Hmbs (Porphobilinogen deaminase) in Rattus norvegicus [P19356]

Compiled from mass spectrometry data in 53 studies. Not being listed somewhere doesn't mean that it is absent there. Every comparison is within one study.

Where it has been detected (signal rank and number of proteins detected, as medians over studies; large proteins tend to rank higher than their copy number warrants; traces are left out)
• spleen  no. 450 of 2600 (1 study)
• primitive heart tube  no. 1200 of 7100 (1 study)
• PC12 cells  no. 970 of 2900 (2 studies, 810 to 1100)
• left ventricle  no. 1400 of 5400 (1 study)
• right ventricle  no. 1400 of 5300 (1 study)
• heart ventricle  no. 1000 of 2100 (1 study)
• lung  no. 1700 of 5100 (3 studies, 1600 to 2900)
• NR8383 cells  no. 1900 of 6000 (1 study)
• cardiac fibroblasts  no. 1300 of 2800 (1 study)
• right atrium  no. 1900 of 5700 (1 study)
• left atrium  no. 1900 of 5600 (1 study)
• heart  no. 1800 of 4300 (8 studies, middle half 1100 to 2100)
• kidney  no. 2300 of 7300 (3 studies, 1700 to 3300)
• oligodendrocyte precursor cells  no. 1600 of 3400 (1 study)
• neurointermediate lobe of pituitary  no. 2300 of 7400 (2 studies, 2000 to 2700)
• liver  no. 1600 of 3500 (10 studies, middle half 1500 to 2000)
• INS-1 cells  no. 2100 of 5000 (1 study)
• cochlea  no. 1300 of 2000 (1 study)
• thymus  no. 2000 of 3800 (1 study)
• heart primordium  no. 2700 of 7200 (1 study)
• spinal cord  no. 2500 of 6200 (3 studies, 940 to 3900)
• ovary  no. 1600 of 2400 (1 study)
• cardiomyocytes  no. 2100 of 4000 (3 studies, 1200 to 2400)
• heart left ventricle  no. 2000 of 3300 (3 studies, 1800 to 2000)
• Sertoli cells  no. 2300 of 4400 (1 study)
• submandibular gland  no. 2500 of 4700 (1 study)
• cultured neuronal cells  no. 2900 of 6300 (1 study)
• INS-1 832/13 cells  no. 2100 of 3200 (1 study)
• kidney tubules  no. 3000 of 5900 (1 study)
• spermatocytes  no. 2600 of 4300 (1 study)
• spermatids  no. 2700 of 4200 (1 study)
• hippocampus  no. 3800 of 8000 (3 studies, 3400 to 5500)
• testis  no. 2800 of 4200 (2 studies, 1800 to 3800)
• glomerulus  no. 3900 of 6200 (1 study)
• INS-1E cells  no. 5600 of 10000 (1 study)
• bone marrow mesenchymal stromal cells  no. 4900 of 7300 (1 study)

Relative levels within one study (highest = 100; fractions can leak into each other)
• spleen 100, heart 25, liver 16, skeletal muscle 14, down to brain 6
• fractions of INS-1E cells: cytoplasm 100, whole 41

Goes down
• angiotumoroids of primary rat breast tumor cells co-cultured with adipose-derived microvascular fragments in low-attachment culture vs spheroids of primary rat breast tumor cells grown in low-attachment culture | angiotumoroid (tumor cells plus microvascular fragments) vs tumor cell spheroid | 1.7-fold (n=4)
• neonatal rat ventricular myocytes in culture | Tbx18 transduction vs GFP transduction | 1.4-fold (n=5)

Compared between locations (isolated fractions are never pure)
• femoral bone tissue of rats | defect callus with scaffold vs contralateral bone, non-diabetic rats, 21 days | 2.4-fold lower (n=4)
• femoral bone tissue of rats | defect callus with scaffold vs contralateral bone, diabetic rats, 21 days | 3-fold lower (n=4)
• Rattus norvegicus INS-1E cells | cytoplasm vs total lysate | 1.7-fold higher (n=3)
• heart tissue of rats | right atrium vs right ventricle | 1.8-fold lower (n=3)